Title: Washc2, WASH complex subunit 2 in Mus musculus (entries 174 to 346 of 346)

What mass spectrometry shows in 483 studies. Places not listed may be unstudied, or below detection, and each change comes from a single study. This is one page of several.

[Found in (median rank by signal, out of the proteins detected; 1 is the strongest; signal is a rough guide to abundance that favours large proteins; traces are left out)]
  anterior presomitic mesoderm: no. 3500 of 7500 (1 study)
  posterior presomitic mesoderm: no. 3500 of 7400 (1 study)
  adipose tissue: no. 3300 of 6500 (1 study)
  gastruloids: no. 2900 of 5000 (1 study)
  ovary: no. 3400 of 6900 (2 studies, 2700 to 4200)
  lineage-negative bone marrow cells: no. 2600 of 4000 (1 study)
  hippocampal neurons: no. 3500 of 7300 (2 studies, 2500 to 4600)
  J774A.1 cells: no. 3200 of 5900 (1 study)
  neuroblastoma tumor: no. 3800 of 8200 (2 studies, 2900 to 4700)
  CD4+ T cells: no. 3600 of 7100 (7 studies, 2100 to 3900)
  liver-recruited macrophages: no. 2900 of 4600 (1 study)
  naive CD4+ T cells: no. 2700 of 4200 (2 studies, 2400 to 3100)
  right ventricle: no. 3000 of 5100 (1 study)
  cortico-hippocampal neurons: no. 2700 of 4000 (1 study)
  MEF cells: no. 3100 of 5100 (1 study)
  right atrium: no. 3200 of 5500 (1 study)
  left atrium: no. 3200 of 5500 (1 study)
  pelvis: no. 3400 of 6100 (1 study)
  femur: no. 3400 of 6200 (1 study)
  embryo: no. 3300 of 5700 (1 study)
  soleus muscle: no. 3100 of 4800 (1 study)
  head: no. 3400 of 5800 (1 study)
  natural killer cells: no. 3000 of 4600 (2 studies, 2900 to 3100)
  intestine: no. 4000 of 7800 (2 studies, 3000 to 4900)
  small cell lung cancer cells: no. 3400 of 5700 (1 study)
  stomach: no. 4000 of 7700 (3 studies, 3300 to 5800)
  midbrain: no. 3300 of 5100 (1 study)
  round spermatids: no. 3800 of 7000 (1 study)
  skeletal muscle: no. 3400 of 5200 (4 studies, 1700 to 4500)
  testis: no. 4300 of 8400 (3 studies, 1000 to 5600)
  distal colon: no. 3600 of 6000 (1 study)
  thymus: no. 4200 of 7900 (2 studies, 4000 to 4500)
  kidney glomerulus: no. 4500 of 8800 (1 study)
  forearm bone: no. 3900 of 6400 (1 study)
  ileum: no. 3800 of 6100 (1 study)
  nucleus accumbens: no. 3500 of 5400 (1 study)
  proximal colon: no. 3800 of 5900 (1 study)
  cortex: no. 4000 of 6700 (1 study)
  kidney tubules: no. 3800 of 6100 (2 studies, 3700 to 3900)
  embryonic cerebral cortex: no. 3900 of 6200 (2 studies, 3200 to 4500)
  colon epithelium (Mus musculus with Citrobacter rodentium): no. 3900 of 6300 (1 study)
  colon: no. 4500 of 8200 (4 studies, 870 to 4600)
  primary myoblasts: no. 3900 of 6000 (1 study)
  paw skin: no. 4200 of 6900 (2 studies, 4100 to 4200)
  bone marrow: no. 4500 of 7600 (2 studies, 4100 to 4900)
  visceral adipose tissue: no. 5100 of 8700 (1 study)
  cardiac outflow tract: no. 4400 of 6200 (1 study)
  thoracic aorta: no. 4900 of 7900 (1 study)
  primary neurons: no. 5600 of 9200 (1 study)
  subcutaneous adipose tissue: no. 5500 of 8700 (1 study)

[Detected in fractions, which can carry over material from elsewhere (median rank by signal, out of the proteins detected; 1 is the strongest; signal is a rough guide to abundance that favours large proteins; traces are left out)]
  bone marrow-derived dendritic cells, phagosomes: no. 180 of 2300 (1 study)
  bone marrow-derived macrophages, phagosomes: no. 250 of 2100 (1 study)
  primary myoblasts, cytoplasm: no. 410 of 3800 (1 study)
  liver, post-nuclear supernatant: no. 690 of 3800 (1 study)
  MH-S cells, extracellular vesicles: no. 740 of 4300 (1 study)
  kidney, nuclear extract: no. 1600 of 7200 (1 study)
  liver, cytoplasm: no. 1800 of 6600 (1 study)
  cerebral cortex, synaptoneurosomes: no. 2100 of 8600 (1 study)
  embryonic stem cells, nucleus: no. 2000 of 6700 (1 study)
  gonadal white adipocytes, culture medium: no. 2000 of 6900 (1 study)
  C2C12 cells, cytoplasm: no. 2100 of 6900 (1 study)

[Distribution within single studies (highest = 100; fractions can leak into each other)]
  glomerular endothelial cells 100, podocytes 27
  cultured microglia 100, BV-2 cells 74, microglia 28
  kidney 100, liver 71, subcutaneous white adipose tissue 41, small intestine 35, down to bone marrow 16

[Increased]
  trametinib plus nintedanib (7 days) vs untreated, in secreted proteins in concentrated culture supernatant of mouse 9091 pancreatic cancer cells: 1.7× (n=3)
  8 weeks high-fat diet vs 8 weeks regular chow, in epididymal visceral white adipose tissue of mice: 7.1× (n=5)
  4 weeks high-fat diet then 4 weeks chow vs 8 weeks regular chow, in epididymal visceral white adipose tissue of mice: 6.2× (n=5)
  medium from Atg7 knockout adipocytes vs medium from wild type adipocytes, both on high-fat diet, in medium conditioned for 24 h by gonadal white adipose tissue adipocytes from high-fat-diet-fed mice: 1.9× (n=4)
  type 2 diabetes (DMSO vehicle) vs healthy control, in hippocampus of adult mice: quantified only in diabetic DMSO (n=4)
  wild-type Citrobacter rodentium infection vs uninfected, in intestinal epithelial cells isolated from the colon of mice: 1.4× (n=2)
  HPRT1 DsiRNA lipid nanoparticles vs no lipid nanoparticles, wild type, in liver of mice: 2.9× (n=3)
  IL-4 vs untreated, in cultured primary mouse mast cells: 1.6× (n=4)
  IgE and IL-4 vs untreated, in cultured primary mouse mast cells: 1.7× (n=4)
  osmotic stress (sucrose 450 mosm/L, 24 h) vs control medium, both Bpgm knockdown, in mouse embryonic fibroblast (MEF) cells: 1.6× (n=5)
  valinomycin vs vehicle, in mouse NIH-3T3 fibroblasts: 2.1× (n=3)
  IFN-γ activation vs resting, in phagosomes isolated from RAW264.7 mouse macrophages: 1.7× (n=3)
  Ypel5 conditional knockout vs wild type, in sorted blood reticulocytes of mice: 1.4× (n=3)
  Ube2h conditional knockout (Vav1-Cre) vs wild type, in sorted blood reticulocytes of mice: 1.8× (n=3)
  Maea conditional knockout (Vav1-Cre) vs wild type, in sorted blood reticulocytes of mice: 2× (n=2)
  Pkp2 conditional knockout vs control, in right ventricle of mice: 1.4× (n=5)
  4 weeks vs 1 week of age, in spleen of C57BL/6J mice: 1.6× (n=10)
  Mov10l1 conditional knockout vs littermate control, in testes of adult mice: 3.1× (n=5)

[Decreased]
  anti-IgM (40 h) vs naive, in B cells purified from lymph nodes of adult C57BL/6 mice: 1.6× (n=3)
  anti-IgM + anti-CD40 (40 h) vs naive, in B cells purified from lymph nodes of adult C57BL/6 mice: 1.5× (n=3)
  anti-IgM + anti-CD40 + IL-4 (40 h) vs naive, in B cells purified from lymph nodes of adult C57BL/6 mice: 1.6× (n=3)
  anti-IgM + IL-4 (40 h) vs naive, in B cells purified from lymph nodes of adult C57BL/6 mice: 1.6× (n=3)
  CD3/CD28 stimulation for 48 h vs not stimulated, Foxk1 knockout, in CD8+ T cells from wild-type mice: 1.6× (n=4)
  NMDA-induced chemical LTD vs untreated, in primary cortical neurons cultured from E16.5 C57BL/6 mouse embryos: 1.6× (n=4)
  CYLD-deficient vs wild-type, day 4 of reprogramming, in mouse embryonic fibroblasts and early iPSC colonies during reprogramming with Yamanaka factors: 1.8× (n=3)
  serum/LIF steady state vs 2iL ground state, in mouse E14Tg2a embryonic stem cells: 1.6× (n=3)
  Rbm20 R636Q knock-in vs wild type, in NP-40 soluble fraction of left ventricles of 14-17 week old mice: 1.3× (n=6)
  cycloheximide vs control, in mouse NIH/3T3 fibroblasts: 4× (n=4)
  24 h 2D culture of primary hepatocytes vs whole liver, in primary hepatocytes isolated from liver of adult male C57BL/6NTac mice and 2D-cultured vs liver of adult male C57BL/6NTac mice: 4.1× (n=8)

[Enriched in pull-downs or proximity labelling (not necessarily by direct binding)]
  astrocyte TurboID pull-down vs tdTomato control pull-down, both PBS-injected, in streptavidin pull-downs of biotinylated proteins from cortex of adult mice with astrocyte-specific AAV expression: 12× (n=3)
  astrocyte TurboID pull-down vs tdTomato control pull-down, both LPS-injected, in streptavidin pull-downs of biotinylated proteins from cortex of adult mice with astrocyte-specific AAV expression: 28× (n=3)
  TH-Cre;Rosa26-TurboID biotinylated-protein pull-down vs wild-type without TurboID, in streptavidin pull-downs from brainstem of adult mice: quantified only in TurboID mice (n=3)
  PSD95 turboID vs no turboID, in streptavidin pull-downs of biotinylated proteins from mouse cortical neurons: quantified only in PSD95 turboID (n=2)
  full-length ZFP57-TurboID pull-down vs TurboID alone, in streptavidin pull-downs of biotinylated proteins from nuclei of mouse embryonic stem cells: 2.9× (n=4)
  cilia-targeted BioID2 vs BioID2 alone, both wild type, in streptavidin pull-downs from biotin-labelled mouse IMCD3 cells: 2.3× (n=6, technical repeats)
  BMAL1 pull-down vs IgG control, ZT4, in chromatin immunoprecipitates from formaldehyde-crosslinked lung of C57BL/6N mice: quantified only in BMAL1 ZT4 (n=3)
  BMAL1 pull-down vs IgG control, ZT7, in chromatin immunoprecipitates from formaldehyde-crosslinked lung of C57BL/6N mice: quantified only in BMAL1 ZT7 (n=3)
  Avi-PLEKHS1 pull-down vs untagged control pull-down, Pten wild type, in streptavidin pull-downs from prostate of mice: 2.3× (n=2)
  R3 peptide pull-down vs A3 control peptide pull-down, in pull-downs with biotinylated peptides from sciatic nerve axoplasm of mice: quantified only in R3 peptide (n=3)
  R4 peptide pull-down vs N4 control peptide pull-down, in pull-downs with biotinylated peptides from sciatic nerve axoplasm of mice: quantified only in R4 peptide (n=3)

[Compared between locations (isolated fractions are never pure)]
  hippocampus vs cerebral cortex, in Mus musculus: 1.7× higher (n=16)
  kidney vs liver, ZT4, in Mus musculus nuclear extract: 1.5× higher (n=3)
  podocytes vs endothelial cells, in Mus musculus: 3.4× lower (n=5)
  preCFU-E vs preMegE, both wild type, in Mus musculus: 1.5× lower (n=3)
  outer nuclear layer vs photoreceptor segments, in control mice, in Mus musculus: 1.6× lower (n=6)

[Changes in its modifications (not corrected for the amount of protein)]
  S1003 phosphorylation (Q6PGL7): insulin stimulation vs no insulin, both untreated, in 3T3-L1 adipocytes differentiated in culture from fibroblasts: quantified only in control insulin (n=4)
  S1003 phosphorylation (Q6PGL7): insulin (100 nM, 10 min) vs no insulin, in MPQ-treated cells, in mouse 3T3-L1 adipocytes differentiated in culture: quantified only in MPQ insulin (n=4)
  S1067 phosphorylation (Q6PGL7): chronic insulin vs untreated, both insulin-stimulated, in mouse 3T3-L1 adipocytes differentiated in culture: 1.7× higher (n=4)
  S1067 phosphorylation (Q6PGL7): day 3 vs day 1 after plating, Erk1 R84H, in mouse NIH3T3 cell clones stably expressing human Erk1: 2.3× higher (n=3)
  S1169 phosphorylation (Q6PGL7): EPO vs untreated, wild-type JAK2, in mouse Ba/F3 pro-B cells expressing JAK2: 2.2× lower (n=4)
  S1169 phosphorylation (Q6PGL7): ruxolitinib and EPO vs EPO alone, wild-type JAK2, in mouse Ba/F3 pro-B cells expressing JAK2: 3.3× higher (n=4)
  S1169 phosphorylation (Q6PGL7): 72 h of epiblast-like cell induction vs untreated, in mouse embryonic stem cells (E14TG2a) differentiated towards epiblast-like cells: 2.7× lower (n=4)
  S1172 and/or S1173 phosphorylation (Q6PGL7): EPO vs untreated, wild-type JAK2, in mouse Ba/F3 pro-B cells expressing JAK2: 2.2× lower (n=4)
  S1172 and/or S1173 phosphorylation (Q6PGL7): ruxolitinib and EPO vs EPO alone, wild-type JAK2, in mouse Ba/F3 pro-B cells expressing JAK2: 3× higher (n=4)
  S1180 phosphorylation (Q6PGL7): insulin (100 nM, 10 min) vs no insulin, in dexamethasone-treated cells, in mouse 3T3-L1 adipocytes differentiated in culture: 2.7× lower (n=4)
  S1220 phosphorylation (Q6PGL7): high KCl (56 mM, 5 min) vs low KCl (5.6 mM, 5 min), in cultured hippocampal neurons from mouse embryos (DIV21): 2.3× higher (n=4)
  S1220 phosphorylation (Q6PGL7): pilocarpine-induced status epilepticus vs mock treatment, both 4 h after, diazepam given to both, in hippocampus of adult male C57BL/6N mice: 2× lower (n=4)
  S1305 phosphorylation (Q6PGL7): insulin (100 nM, 10 min) vs no insulin, in MPQ-treated cells, in mouse 3T3-L1 adipocytes differentiated in culture: quantified only in MPQ insulin (n=4)
  S1305 phosphorylation (Q6PGL7): 4OHT induction of cRAF-ErT2 (2 h) vs non-induced, both with DMSO, in Erk1-knockout, Erk2-null mouse embryonic stem cells expressing analogue-sensitive Erk2 Q103A and inducible cRAF-ErT2: 7.1× higher (n=3)
  S1305 phosphorylation (Q6PGL7): 1-NM-PP1 vs DMSO pretreatment, both with 4OHT induction, in Erk1-knockout, Erk2-null mouse embryonic stem cells expressing analogue-sensitive Erk2 Q103A and inducible cRAF-ErT2: 6.2× lower (n=3)
  S1333 phosphorylation (Q6PGL7): chronic insulin vs untreated, both insulin-stimulated, in mouse 3T3-L1 adipocytes differentiated in culture: 1.7× higher (n=4)
  S1333 phosphorylation (Q6PGL7): TNF vs untreated, both insulin-stimulated, in mouse 3T3-L1 adipocytes differentiated in culture: 1.6× higher (n=4)
  S1333 phosphorylation (Q6PGL7): 72 h of epiblast-like cell induction vs untreated, in mouse embryonic stem cells (E14TG2a) differentiated towards epiblast-like cells: 3.2× lower (n=4)
  S157 and/or S159 phosphorylation (Q6PGL7): chronic insulin vs untreated, both insulin-stimulated, in mouse 3T3-L1 adipocytes differentiated in culture: 2.3× higher (n=4)
  S157 and/or S159 phosphorylation (Q6PGL7): ruxolitinib and EPO vs EPO alone, wild-type JAK2, in mouse Ba/F3 pro-B cells expressing JAK2: 2× higher (n=4)
  S157 and/or S159 phosphorylation (Q6PGL7): 32 °C vs 37 °C, both in 350 mOsm/l medium, in quiescent primary lung fibroblasts from mice, grown to confluence in culture: 1.4× higher (n=2)
  S159 phosphorylation (Q6PGL7): day 3 vs day 1 after plating, Erk1 R84H, in mouse NIH3T3 cell clones stably expressing human Erk1: 2.2× higher (n=3)
  S388 phosphorylation (Q6PGL7): chronic insulin vs untreated, both insulin-stimulated, in mouse 3T3-L1 adipocytes differentiated in culture: 1.9× higher (n=4)
  S388 phosphorylation (Q6PGL7): 32 °C vs 37 °C, both in 350 mOsm/l medium, in quiescent primary lung fibroblasts from mice, grown to confluence in culture: 1.3× higher (n=2)
  S401 phosphorylation (Q6PGL7): dexamethasone vs untreated, both insulin-stimulated, in mouse 3T3-L1 adipocytes differentiated in culture: 4.2× higher (n=4)
  S533 phosphorylation (Q6PGL7): chronic insulin vs untreated, both insulin-stimulated, in mouse 3T3-L1 adipocytes differentiated in culture: 1.8× higher (n=4)
  S533 phosphorylation (Q6PGL7): EPO vs untreated, wild-type JAK2, in mouse Ba/F3 pro-B cells expressing JAK2: 1.8× higher (n=4)
  S593 phosphorylation (Q6PGL7): day 3 vs day 1 after plating, wild-type Erk1, in mouse NIH3T3 cell clones stably expressing human Erk1: 3.7× lower (n=3)
  S723 phosphorylation (Q6PGL7): chronic insulin vs untreated, both insulin-stimulated, in mouse 3T3-L1 adipocytes differentiated in culture: 1.7× higher (n=4)
  S723 phosphorylation (Q6PGL7): 32 °C vs 37 °C, both in 350 mOsm/l medium, in quiescent primary lung fibroblasts from mice, grown to confluence in culture: 1.5× lower (n=2)
  S723 phosphorylation (Q6PGL7): p38a deletion (4-hydroxytamoxifen) vs ethanol vehicle, in mouse mammary tumour cells with a conditional p38a (Mapk14) allele, SILAC-labelled cultures, phosphopeptide-enriched: 1.7× higher (n=7)
  S747 phosphorylation (Q6PGL7): chronic insulin vs untreated, both insulin-stimulated, in mouse 3T3-L1 adipocytes differentiated in culture: 1.7× higher (n=4)
  S747 phosphorylation (Q6PGL7): TNF vs untreated, both insulin-stimulated, in mouse 3T3-L1 adipocytes differentiated in culture: 1.6× higher (n=4)
  S747 phosphorylation (Q6PGL7): 32 °C vs 37 °C, both in 350 mOsm/l medium, in quiescent primary lung fibroblasts from mice, grown to confluence in culture: 1.3× higher (n=2)
  S798 phosphorylation (Q6PGL7): insulin (100 nM, 10 min) vs no insulin, in dexamethasone-treated cells, in mouse 3T3-L1 adipocytes differentiated in culture: quantified only in dex insulin (n=4)
  S798 phosphorylation (Q6PGL7): 5 min of epiblast-like cell induction vs untreated, in mouse embryonic stem cells (E14TG2a) differentiated towards epiblast-like cells: 3× higher (n=4)
  S832 phosphorylation (Q6PGL7): insulin (100 nM, 10 min) vs no insulin, in dexamethasone-treated cells, in mouse 3T3-L1 adipocytes differentiated in culture: quantified only in dex insulin (n=4)
  S832 phosphorylation (Q6PGL7): insulin (100 nM, 10 min) vs no insulin, in TNF-treated cells, in mouse 3T3-L1 adipocytes differentiated in culture: 4.3× higher (n=4)
  S832 phosphorylation (Q6PGL7): chronic insulin vs untreated, both insulin-stimulated, in mouse 3T3-L1 adipocytes differentiated in culture: 5.3× lower (n=4)
  S832 phosphorylation (Q6PGL7): quizartinib (1.5 h) vs untreated, in mouse Ba/F3 cells expressing FLT3-ITD with the insertion in the juxtamembrane domain: 4× lower (n=4)
  S832 phosphorylation (Q6PGL7): quizartinib (24 h) vs untreated, in mouse Ba/F3 cells expressing FLT3-ITD with the insertion in the juxtamembrane domain: 4.4× lower (n=4)
  S832 phosphorylation (Q6PGL7): 5 min of epiblast-like cell induction vs untreated, in mouse embryonic stem cells (E14TG2a) differentiated towards epiblast-like cells: 5.3× higher (n=4)
  S832 phosphorylation (Q6PGL7): 30 min of epiblast-like cell induction vs untreated, in mouse embryonic stem cells (E14TG2a) differentiated towards epiblast-like cells: 5.3× higher (n=4)
  S832 phosphorylation (Q6PGL7): 4OHT induction of cRAF-ErT2 (2 h) vs non-induced, both with DMSO, in Erk1-knockout, Erk2-null mouse embryonic stem cells expressing analogue-sensitive Erk2 Q103A and inducible cRAF-ErT2: 9.4× higher (n=3)
  S832 phosphorylation (Q6PGL7): norepinephrine (30 min) vs untreated, in isolated pancreatic islets of mice: 1.5× lower (n=3)
  S867 phosphorylation (Q6PGL7): insulin (100 nM, 10 min) vs no insulin, in dexamethasone-treated cells, in mouse 3T3-L1 adipocytes differentiated in culture: quantified only in dex insulin (n=4)
  S867 phosphorylation (Q6PGL7): 4OHT induction of cRAF-ErT2 (2 h) vs non-induced, both with DMSO, in Erk1-knockout, Erk2-null mouse embryonic stem cells expressing analogue-sensitive Erk2 Q103A and inducible cRAF-ErT2: 9.2× higher (n=3)
  S867 phosphorylation (Q6PGL7): 1-NM-PP1 vs DMSO pretreatment, both with 4OHT induction, in Erk1-knockout, Erk2-null mouse embryonic stem cells expressing analogue-sensitive Erk2 Q103A and inducible cRAF-ErT2: 4.4× lower (n=3)
  S870 phosphorylation (Q6PGL7): insulin (100 nM, 10 min) vs no insulin, in dexamethasone-treated cells, in mouse 3T3-L1 adipocytes differentiated in culture: quantified only in dex insulin (n=4)
  S870 phosphorylation (Q6PGL7): 4OHT induction of cRAF-ErT2 (2 h) vs non-induced, both with DMSO, in Erk1-knockout, Erk2-null mouse embryonic stem cells expressing analogue-sensitive Erk2 Q103A and inducible cRAF-ErT2: 10× higher (n=3)
  S870 phosphorylation (Q6PGL7): 1-NM-PP1 vs DMSO pretreatment, both with 4OHT induction, in Erk1-knockout, Erk2-null mouse embryonic stem cells expressing analogue-sensitive Erk2 Q103A and inducible cRAF-ErT2: 4.7× lower (n=3)
  S873 phosphorylation (Q6PGL7): 1-NM-PP1 vs DMSO pretreatment, both with 4OHT induction, in Erk1-knockout, Erk2-null mouse embryonic stem cells expressing analogue-sensitive Erk2 Q103A and inducible cRAF-ErT2: 1.5× lower (n=3)
  S873 phosphorylation (Q6PGL7): pilocarpine-induced status epilepticus vs mock treatment, both 4 h after, diazepam given to both, in hippocampus of adult male C57BL/6N mice: 1.3× lower (n=4)
  S986 phosphorylation (Q6PGL7): insulin (100 nM, 10 min) vs no insulin, in chronic insulin-treated cells, in mouse 3T3-L1 adipocytes differentiated in culture: 11× higher (n=4)
  S986 phosphorylation (Q6PGL7): TNF vs untreated, both insulin-stimulated, in mouse 3T3-L1 adipocytes differentiated in culture: 1.5× higher (n=4)
  T1174 phosphorylation (Q6PGL7): ruxolitinib and EPO vs EPO alone, wild-type JAK2, in mouse Ba/F3 pro-B cells expressing JAK2: 6.2× higher (n=4)
  T322 phosphorylation (Q6PGL7): chronic insulin vs untreated, both insulin-stimulated, in mouse 3T3-L1 adipocytes differentiated in culture: 1.8× higher (n=4)
  T322 phosphorylation (Q6PGL7): TNF vs untreated, both insulin-stimulated, in mouse 3T3-L1 adipocytes differentiated in culture: 1.7× higher (n=4)
  T833 phosphorylation (Q6PGL7): insulin (100 nM, 10 min) vs no insulin, in control cells, in mouse 3T3-L1 adipocytes differentiated in culture: 8.4× higher (n=6)
  T833 phosphorylation (Q6PGL7): insulin (100 nM, 10 min) vs no insulin, in dexamethasone-treated cells, in mouse 3T3-L1 adipocytes differentiated in culture: 15× higher (n=4)
  T833 phosphorylation (Q6PGL7): insulin (100 nM, 10 min) vs no insulin, in TNF-treated cells, in mouse 3T3-L1 adipocytes differentiated in culture: 4× higher (n=4)
  T833 phosphorylation (Q6PGL7): insulin (100 nM, 10 min) vs no insulin, in MPQ-treated cells, in mouse 3T3-L1 adipocytes differentiated in culture: 10× higher (n=4); this study has 2 more such comparisons
  T833 phosphorylation (Q6PGL7): Ybx1 shRNA knockdown vs non-targeting shRNA, in mouse Ba/F3 pro-B cells expressing JAK2 V617F: 1.8× lower (n=4)
  T833 phosphorylation (Q6PGL7): norepinephrine (30 min) vs untreated, in isolated pancreatic islets of mice: 1.4× lower (n=3)